Saccharomyces cerevisiae Pescadillo homolog (NOP7) [P53261]

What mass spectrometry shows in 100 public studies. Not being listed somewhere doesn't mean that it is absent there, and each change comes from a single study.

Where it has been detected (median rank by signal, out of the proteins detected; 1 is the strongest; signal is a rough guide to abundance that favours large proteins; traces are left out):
• cultured cells; no. 680 of 3000 (84 studies, middle half 500 to 1100)
• meiotic cells; no. 1400 of 2600 (1 study)

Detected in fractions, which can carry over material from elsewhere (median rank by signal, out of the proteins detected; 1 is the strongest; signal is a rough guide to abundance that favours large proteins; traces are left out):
• cultured cells, crude membranes; no. 80 of 3500 (1 study)
• cultured cells, ER membranes, Rtn1 immunoisolation; no. 86 of 1600 (1 study)
• cultured cells, ribosomes; no. 120 of 1900 (1 study)
• cultured cells, chromatin; no. 230 of 4300 (2 studies)
• cultured cells, 78,000 g pellet; no. 210 of 2800 (1 study)
• cultured cells, pellet fraction (high molecular weight complexes); no. 130 of 830 (1 study)
• cultured cells, 24,000 g pellet; no. 310 of 3400 (1 study)
• cultured cells, insoluble fraction; no. 330 of 3000 (2 studies, 250 to 400)
• cultured cells, nucleus; no. 430 of 3400 (2 studies, 150 to 710)
• cultured cells, 12,000 g pellet; no. 460 of 3600 (1 study)
• cultured cells, 1,000 g pellet; no. 620 of 3900 (1 study)
• cultured cells, 6,000 g pellet; no. 660 of 4000 (1 study)
• cultured cells, carbonate-washed membranes; no. 580 of 2900 (1 study)
• cultured cells, soluble fraction; no. 550 of 2200 (2 studies, 450 to 640)
• cultured cells, cytosol; no. 650 of 2600 (1 study)
• cultured cells, 3,000 g pellet; no. 870 of 3900 (1 study)

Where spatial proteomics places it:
• nucleus; yeast cells

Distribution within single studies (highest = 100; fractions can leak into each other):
• fractions of cultured cells: ER membranes, Rtn1 immunoisolation 100, crude membranes 39, whole 19, carbonate-washed membranes 11
• fractions of cultured cells: 78,000 g pellet 100, 24,000 g pellet 56, 12,000 g pellet 36, 1,000 g pellet 35, down to cytosol 21

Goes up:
• 0.45 mM H2O2 (15 min) vs untreated, monosome fraction — sucrose gradient fractions of formaldehyde-crosslinked cytoplasmic extracts from Saccharomyces cerevisiae BY4741 cells — 1.9× (n=4)
• 10 mM 3-AT (15 min) vs untreated, monosome fraction — sucrose gradient fractions of formaldehyde-crosslinked cytoplasmic extracts from Saccharomyces cerevisiae BY4741 cells — 1.7× (n=4)
• 2 h recovery vs YPE growth, wild type — Saccharomyces cerevisiae cells — 1.9× (n=3)
• atg13 deletion vs wild type, both under nitrogen starvation — Saccharomyces cerevisiae W303-derived yeast cells — 1.6× (n=3)
• atg13 pho81 double deletion vs wild type, both under nitrogen starvation — Saccharomyces cerevisiae W303-derived yeast cells — 1.5× (n=3)

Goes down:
• tunicamycin (4 h) vs untreated — wild-type Saccharomyces cerevisiae cells grown in SCD medium — 2.1× (n=4)
• rpn4 deletion vs wild type, both untreated — wild-type Saccharomyces cerevisiae cells grown in SCD medium — 1.5× (n=4)
• 42 °C for 30 min then recovery at 25 °C vs 25 °C — soluble fraction of Saccharomyces cerevisiae cultures — 3.1× (n=3)
• 46 °C for 30 min vs 25 °C — soluble fraction of Saccharomyces cerevisiae cultures — 3.2× (n=3)
• ups1Δ vs wild type — Saccharomyces cerevisiae cells grown in synthetic complete glucose medium — 1.5× (n=4)
• Zeocin vs untreated, in wild-type cells — chromatin fraction of alpha-factor G1-arrested Saccharomyces cerevisiae cells — 1.4× (n=3)
• 37 °C for 60 min vs 25 °C, Hsf1-depleted Msn2/4-deleted cells — Saccharomyces cerevisiae cells — 1.8× (n=3)
• 42 °C for 60 min vs 25 °C, Hsf1-depleted Msn2/4-deleted cells — Saccharomyces cerevisiae cells — 2.6× (n=3)
• Hsf1 depletion with Msn2/Msn4 deletion vs wild type, at 42 °C for 60 min — Saccharomyces cerevisiae cells — 2.5× (n=3)
• 42 °C for 30 min vs 25 °C, Hsf1-depleted Msn2/4-deleted cells — Saccharomyces cerevisiae anchor-away strain cells — 2× (n=3)
• Hsf1 depletion with Msn2/Msn4 deletion vs control strain, at 42 °C for 30 min — Saccharomyces cerevisiae anchor-away strain cells — 1.6× (n=3)
• 8 mM DTT (2 h) vs untreated — whole-cell homogenate of Saccharomyces cerevisiae (strain SSY122) cells grown in SCD medium — 1.6× (n=3)
• 2 ug/ml tunicamycin (3 h) vs untreated — whole-cell homogenate of Saccharomyces cerevisiae (strain SSY122) cells grown in SCD medium — 1.9× (n=3)
• ethanol vs glucose as carbon source, wild type — Saccharomyces cerevisiae cells — 2.9× (n=4)

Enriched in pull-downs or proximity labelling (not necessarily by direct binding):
• Sgo1-6His-3Flag pull-down vs untagged control — affinity purifications of Sgo1-6His-3Flag from Saccharomyces cerevisiae cells arrested in benomyl vs affinity purifications from Saccharomyces cerevisiae cells arrested in benomyl — 3.5× (n=3)
• Lsm1-TAP pull-down vs total extract — TAP-tag purifications from Saccharomyces cerevisiae cells vs total protein extract of Saccharomyces cerevisiae cells — 3.6× (n=3)
• Myc-tagged wild-type Stm1 pull-down vs control pull-down — anti-Myc pull-downs from Saccharomyces cerevisiae cells — quantified only in Stm1 WT (n=3)
• Myc-tagged N-terminal deletion Stm1 pull-down vs control pull-down — anti-Myc pull-downs from Saccharomyces cerevisiae cells — quantified only in Stm1 deltaN (n=3)
• Utp18-GFP pull-down vs GFP alone, both with empty vector — GFP-Trap pull-downs from baker's yeast cells — 2.1× (n=4)

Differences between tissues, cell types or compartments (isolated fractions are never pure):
• pellet vs supernatant fraction, unstressed — high-speed sedimentation fractions of cross-linked lysate of Saccharomyces cerevisiae cells expressing Myc-tagged Tpk3 — 4× higher (n=3)
• Elo3-isolated ER membranes vs whole cell lysate — Saccharomyces cerevisiae cells expressing Elo3 bait grown in SCD complete medium — 2.3× lower (n=3)
• Rtn1-isolated ER membranes vs whole cell lysate — Saccharomyces cerevisiae cells expressing Rtn1 bait grown in SCD complete medium — 2× lower (n=3)

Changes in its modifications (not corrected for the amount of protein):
• S271 phosphorylation (P53261): nitrogen starvation vs exponential growth, wild type — Saccharomyces cerevisiae wild-type cells grown in synthetic dextrose complete medium — 1.7× lower (n=6)
• S292 phosphorylation (P53261): nitrogen starvation vs exponential growth, wild type — Saccharomyces cerevisiae wild-type cells grown in synthetic dextrose complete medium — 3× lower (n=6)
• S560 phosphorylation (P53261): rapamycin for 1 h vs untreated, in npr1 deletion cells — Saccharomyces cerevisiae cells grown in synthetic dextrose complete medium — 2.6× lower (n=3)
• S603 phosphorylation (P53261): nitrogen starvation vs exponential growth, wild type — Saccharomyces cerevisiae wild-type cells grown in synthetic dextrose complete medium — 2.9× lower (n=6)
• T305 phosphorylation (P53261): starvation vs exponential growth — Saccharomyces cerevisiae BY4741 cells — 1.8× higher (n=2)
• T308 phosphorylation (P53261): heat shock vs exponential growth, both untreated — Saccharomyces cerevisiae cells grown in SD medium — 5.1× higher (n=3)
• T330 phosphorylation (P53261): nitrogen starvation vs exponential growth, wild type — Saccharomyces cerevisiae wild-type cells grown in synthetic dextrose complete medium — 1.8× lower (n=6)